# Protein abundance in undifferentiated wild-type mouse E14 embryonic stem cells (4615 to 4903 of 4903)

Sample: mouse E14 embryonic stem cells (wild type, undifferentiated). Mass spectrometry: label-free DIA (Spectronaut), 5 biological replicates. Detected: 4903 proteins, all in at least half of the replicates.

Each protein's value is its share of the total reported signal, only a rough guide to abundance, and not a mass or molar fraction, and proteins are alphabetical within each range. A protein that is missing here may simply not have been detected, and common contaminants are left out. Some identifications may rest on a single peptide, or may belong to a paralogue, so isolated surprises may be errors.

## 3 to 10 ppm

Abhd17b
Acap2
Acsf3
Acss2
Akt1
Aldoc
Angel2
Ankrd49
Ano6
Arf2
Arfrp1
Arhgdib
Arid4b
Arvcf
Ascc3
Atp1a3
Atp5mc2/Atp5mc3/Atp5mc1
Bin2
Blm
Brat1
Bsdc1
Bub1
C2cd3
C2cd5
Ca3
Camsap1
Carmil1
Castor1
Cbx2
Ccdc51
Ccdc88a
Ccdc90b
Cd151
Cdc37l1
Cdh3
Cemip2
Cers6
Cfap418
Chuk
Cln8
Cnnm2
Cnnm3
Cnp
Cog6
Cog8
Coq6
Custos
Cxadr
Cyb5r1
Cyp20a1
Dgat1
Dhx32
Dnajc15
Dnajc5
Dpp7
Dpysl5
Dtnb
Dus1l
Ears2
Edem3
Elmo1
Elovl4
Elp6
Epb41l5
Ephx1
Fadd
Fam107b
Fam193a
Fam234a
Fig4
Fitm2
Gabpb1
Gabpb2
Galnt7
Gap43
Gbx2
Gca
Gga1
Git2
Glb1
Glipr2
Glt8d1
Gm2a
Gpatch8
Gpc1
Gpcpd1
Gphn
Gpr107
Gxylt1
H2-D1
Hax1
Heatr5b
Heatr6
Hint3
Hltf
Hmgcr
Hsd17b7
Hsdl2
Ibtk
Ifi30
Ifrd1
Ift20
Ift80
Igfbp2
Inhca
Inpp5d
Itgav
Jmy
Kat5
Kit
Kptn
Lactb
Lefty1
Lmbrd1
Lpl
Lrrfip2
Ly6e
Man2a1
Manbal
Map2k3
Mapkap1
Mdk
Meak7
Med14
Med23
Micos10
Mier3
Mios
Mllt10
Mms22l
Mpg
Mprip
Mrpl52
Mt2
Myo10
Ncor2
Ndrg1
Ndufaf5
Ndufaf6
Nr5a2
Nubpl
Ormdl3
Osbpl8
Pan3
Pank4
Pdia5
Pex13
Pigt
Pik3c2a
Plcg2
Plekha2
Pls1
Plxna1
Ppp1r12c
Ptpmt1
Q9CPS8 Small membrane A-kinase anchor protein
Rab27a
Rab2b
Rab3a
Rab8b
Ralgps2
Ranbp17
Rap1b
Rbbp9
Reep5
Relch
Rfk
Rlim
Rnf31
Rps6ka6
Rptor
Rpusd3
Sall2
Scamp2
Scfd2
Sel1l
Sfrp1
Sik3
Sirt2
Sirt6
Slain2
Slc25a17
Slc9a1
Smg1
Snupn
Snx8
Soat1
Spn
Stat2
Stk17b
Stk36
Stxbp1
Supt7l
Tax1bp1
Tbc1d25
Tfap2c
Tgoln1
Tjap1
Tmem167a
Tmem254
Tmem51
Trh
Tspan6
Ttf1
Tubgcp4
Tut4
Uaca
Ube2j2
Ubr1
Ulk1
Urah
Usp34
Vps16
Wdr91
Wwc2
Yeats2
Yif1a
Znf330
Znf451
Znf518b
Zranb3

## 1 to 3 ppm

Acot2
Bap1
Bhmt
Caprin2
Casp6
Casp7
Cend1
Cep120
Cep97
Cox7a1
Crym
Dguok
Diaph2
Dock11
Epb41l3
Ercc5
Fam184b
Fam221a
Farp1
Fbxo28
Gabarapl1/Gabarap
Galns
Gstk1
Haus2
Hmgn5
Ilvbl
Itgb5
Jag2
Kifap3
Lama5
Manba
Mark3
Med31
Mrtfb
Mtatp6
Mttp
Mycbp2
Myd88
Os9
Panx1
Phf11
Plcb2
Rab34
Rad9a
Ralgapb
Rasgrf1
Saysd1
Scrn3
Slc23a2
Snx16
Tars3
Tceal8
Tnrc6c
Tsc1
Ugt8
Unc119
Zdhhc13
Znf516
Zyg11b

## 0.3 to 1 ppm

Camk2d
Camkv
Itpr1
Mt1
Mxra7
Rictor
Sorl1
Yaf2
Zscan4f/Zscan4c